== Candida albicans wild-type cells after 15 minutes of copper stress versus before ==

Wild-type Candida albicans cells were exposed to excess copper for 15 minutes, and their whole-cell proteome was compared with that of cells sampled just before copper was added. Fungi respond to excess copper by exporting and sequestering it and by limiting copper uptake.

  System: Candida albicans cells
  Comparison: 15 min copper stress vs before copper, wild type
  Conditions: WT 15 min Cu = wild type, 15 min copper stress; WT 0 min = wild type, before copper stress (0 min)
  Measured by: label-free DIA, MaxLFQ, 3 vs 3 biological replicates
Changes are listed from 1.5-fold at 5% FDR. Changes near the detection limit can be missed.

Of 4509 proteins tested, 54 were higher and 68 lower in “WT 15 min Cu” than in “WT 0 min”.

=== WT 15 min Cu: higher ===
CRP1 (Crp1p): 11×, q=0.0001; ATX1 (Copper metallochaperone): 11×, q=4e-05; DUR1:2 (Urea amidolyase): 4.2×, q=0.008; NUP (Purine nucleoside permease): 3.4×, q=0.0002; MEP1 (Ammonium transporter): 3.4×, q=0.01; NAG3 (Major facilitator superfamily multidrug transporter NAG3): 3.1×, q=0.0008; SEO1 (Permease): 2.8×, q=0.002; CAALFM_C303230CA (Low-affinity methionine permease): 2.7×, q=0.008; CAALFM_C307280CA (ENTH domain-containing protein): 2.6×, q=0.01; MET1 (Uroporphyrinogen-III C-methyltransferase): 2.4×, q=0.0009; ALS2 (Agglutinin-like protein 2): 2.1×, q=0.04; STS1 (Tethering factor for nuclear proteasome STS1): 2.1×, q=0.02; AMO1 (Amine oxidase): 2×, q=0.04; CAALFM_C403720CA (Fe2OG dioxygenase domain-containing protein): 2×, q=0.006; MET3 (Sulfate adenylyltransferase): 2×, q=0.005; CAALFM_C101130WA (Ubiquitin-binding SDF ubiquitin ligase complex subunit): 2×, q=0.007; PDR16 (SEC14 homolog 3): 1.9×, q=0.002; CAALFM_C704090CA (AB hydrolase-1 domain-containing protein): 1.9×, q=0.02; GDH3 (Glutamate dehydrogenase): 1.9×, q=0.01; RAD59 (DNA repair and recombination protein RAD52): 1.9×, q=0.04; GOR1 (Glyoxylate reductase): 1.9×, q=0.0009; CRG1 (Crg1p): 1.8×, q=0.01; STP4 (Transcriptional regulator STP4): 1.8×, q=0.03; CPA1 (Carbamoyl phosphate synthase arginine-specific small chain): 1.8×, q=0.01; MET15 (Homocysteine/cysteine synthase): 1.7×, q=0.003.
MET14 (Adenylyl-sulfate kinase): 1.7×, q=0.004; TPO3 (Spermine transporter): 1.7×, q=0.03; ITR1 (Myo-inositol transporter 1): 1.7×, q=0.03; ARG8 (Acetylornithine aminotransferase, mitochondrial): 1.7×, q=0.01; CAALFM_C206890CA (NADP-dependent oxidoreductase domain-containing protein): 1.7×, q=0.01; CAALFM_CR02960WA (Uncharacterized protein): 1.7×, q=0.04; CAALFM_C207510WA (G-patch domain-containing protein): 1.7×, q=0.03; ARG5:6 (Protein ARG5,6, mitochondrial): 1.6×, q=0.02; PHO15 (4-nitrophenylphosphatase): 1.6×, q=0.03; IMP1 (Mitochondrial inner membrane protease subunit): 1.6×, q=0.04; ARG1 (Argininosuccinate synthase): 1.6×, q=0.04; CAALFM_C111610CA (AB hydrolase-1 domain-containing protein): 1.6×, q=0.005; CAALFM_C209590CA (Mitochondrial thiamine pyrophosphate carrier 1): 1.6×, q=0.02; HAL22 (3'(2'),5'-bisphosphate nucleotidase 2): 1.6×, q=0.002; MET10 (assimilatory sulfite reductase (NADPH)): 1.6×, q=0.003; CAALFM_C401470WA (SCF ubiquitin ligase complex subunit): 1.6×, q=0.02; LPG20 (Aldo-keto reductase superfamily protein): 1.5×, q=0.04; ARG4 (Argininosuccinate lyase): 1.5×, q=0.05; MET16 (phosphoadenylyl-sulfate reductase (thioredoxin)): 1.5×, q=0.003; GCV1 (Aminomethyltransferase): 1.5×, q=0.03; AAH1 (Adenine deaminase): 1.5×, q=0.02; CAALFM_C405850CA (LYC1 C-terminal domain-containing protein): 1.5×, q=0.02; CAALFM_C601420CA (Probable NADPH dehydrogenase): 1.5×, q=0.04; CAALFM_C207430CA (Trifunctional uridine nucleosidase/nicotinamide riboside hydrolase/nicotinic acid riboside hydrolase): 1.5×, q=0.03.

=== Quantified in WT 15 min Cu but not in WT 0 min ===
OPT7 (Opt7p): 3/3 replicates; CAN2 (Probable lysine/arginine permease CAN2): 3/3 replicates; PRM10 (Pheromone-regulated membrane protein 10): 3/3 replicates; PRN3 (Prn3p): 3/3 replicates; GCN4 (Amino acid starvation-responsive transcription factor): 3/3 replicates.

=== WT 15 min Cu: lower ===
RGI1 (Respiratory growth induced protein 1): 18×, q=0.008; CAALFM_CR03430WA (V-type ATPase assembly factor PKR1): 5.1×, q=0.03; TYE7 (Carbohydrate metabolism regulator TYE7): 4.9×, q=0.0007; SHA3 (Serine/threonine protein kinase): 4.5×, q=0.001; CAALFM_C600660CA (ADF-H domain-containing protein): 3×, q=0.03; FRE30 (Fre30p): 2.8×, q=0.02; CAALFM_C403040WA (DNA-directed RNA polymerases I, II, and III subunit RPABC5): 2.7×, q=0.02; RPS27 (Small ribosomal subunit protein eS27): 2.7×, q=0.03; TOM7 (Tom7p): 2.6×, q=0.02; CAALFM_C207200WA (DNA-directed RNA polymerase subunit): 2.6×, q=0.008; PHO84 (Phosphate transporter): 2.4×, q=0.01; YPT53 (Rab family GTPase): 2.4×, q=0.01; SUI1 (Translation initiation factor eIF1): 2.3×, q=0.03; CAALFM_CR00880WA (Uncharacterized protein): 2.2×, q=0.04; GLN3 (Nitrogen-responsive transcriptional regulator): 2.1×, q=0.02; CCC2 (Cu(2+)-transporting P-type ATPase): 2.1×, q=0.003; CAALFM_C106840CA (Uncharacterized protein): 2.1×, q=0.05; OYE23 (Probable NADPH dehydrogenase): 2×, q=0.03.
RPB4 (DNA-directed RNA polymerase II subunit): 2×, q=0.04; ACP12 (Acyl carrier protein): 1.9×, q=0.04; OAC1 (Mitochondrial thiamine pyrophosphate carrier 1): 1.9×, q=0.03; FMP27 (Fmp27p): 1.9×, q=0.03; ACP1 (Acyl carrier protein): 1.9×, q=0.03; SMX4 (LSM complex subunit LSM3): 1.9×, q=0.02; CFL2 (Cfl2p): 1.9×, q=0.04; GWT1 (GPI-anchored wall transfer protein 1): 1.8×, q=0.008; NCE102 (Non-classical export protein 102): 1.8×, q=0.01; TEC1 (Transcription activator TEC1): 1.8×, q=0.02; SNU13 (13 kDa ribonucleoprotein-associated protein): 1.8×, q=0.008; RPS16A (Small ribosomal subunit protein uS9): 1.8×, q=0.03; HFL2 (Negative cofactor 2 transcription regulator complex subunit): 1.8×, q=0.04; COX2 (Cytochrome c oxidase subunit 2): 1.7×, q=0.03; RLP24 (Ribosome biogenesis protein RLP24): 1.7×, q=0.01; ATO2 (Ato2p): 1.7×, q=0.008; CEK1 (Extracellular signal-regulated kinase 1): 1.7×, q=0.03; RPL29 (Large ribosomal subunit protein eL29): 1.7×, q=0.02.
ECM33 (Ecm33p): 1.7×, q=0.008; CAALFM_C105950CA (Uncharacterized protein): 1.7×, q=0.04; RPS12 (Small ribosomal subunit protein eS12): 1.7×, q=0.02; ATP5 (ATP synthase subunit 5, mitochondrial): 1.7×, q=0.05; CBF1 (Transcriptional regulator CBF1): 1.7×, q=0.03; CRD2 (Crd2p): 1.6×, q=0.04; CAALFM_CR01780WA (25S rRNA (Uracil2843-N3)-methyltransferase): 1.6×, q=0.02; RPS17B (Small ribosomal subunit protein eS17): 1.6×, q=0.03; ARF3 (Arf3p): 1.6×, q=0.01; CAALFM_CR01570WA (peptidyl-tRNA hydrolase): 1.6×, q=0.04; CAALFM_CR08500WA (Wings apart-like protein C-terminal domain-containing protein): 1.6×, q=0.01; RPL22B (Large ribosomal subunit protein eL22): 1.6×, q=0.008; FET31 (Fet31p): 1.6×, q=0.04; SYM1 (Protein SYM1): 1.6×, q=0.04; PST1 (NAD(P)H quinone oxidoreductase PST1): 1.6×, q=0.03; RHD3 (Cell wall protein RHD3): 1.6×, q=0.04; CAALFM_C601210WA (Uncharacterized protein): 1.6×, q=0.04; CAALFM_CR09660WA (Cyclin-D1-binding protein 1-like N-terminal domain-containing protein): 1.6×, q=0.02.
ZCF1: 1.6×, q=0.03; RPL4B (Large ribosomal subunit protein uL4): 1.6×, q=0.003; CAALFM_C101630WA (NADH:ubiquinone oxidoreductase intermediate-associated protein 30 domain-containing protein): 1.5×, q=0.03; RPL43A (Large ribosomal subunit protein eL43): 1.5×, q=0.04; GIS2 (mRNA-binding translational activator): 1.5×, q=0.05; NRG1 (Transcriptional regulator NRG1): 1.5×, q=0.04; FRE10 (ferric-chelate reductase (NADPH)): 1.5×, q=0.03; PET9 (ADP/ATP translocase): 1.5×, q=0.03; ATP2 (ATP synthase subunit beta): 1.5×, q=0.02; RPS42 (Small ribosomal subunit protein eS4): 1.5×, q=0.03; RPS9B (Small ribosomal subunit protein uS4): 1.5×, q=0.03; CHT2 (Chitinase 2): 1.5×, q=0.03; CAALFM_C209680WA (t-SNARE coiled-coil homology domain-containing protein): 1.5×, q=0.04.

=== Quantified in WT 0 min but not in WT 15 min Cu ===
IRC22-2 (Increased recombination centers protein 22-2): 3/3 replicates.

The copper-efflux P-type ATPase Crp1 and the copper chaperone Atx1 both rise more than tenfold. The copper-transporting ATPase Ccc2 and the ferric reductases Fre30 and Fre10 decrease. Sulfur assimilation enzymes (Met3, Met14, Met15) increase, while the respiratory growth protein Rgi1 falls 18-fold.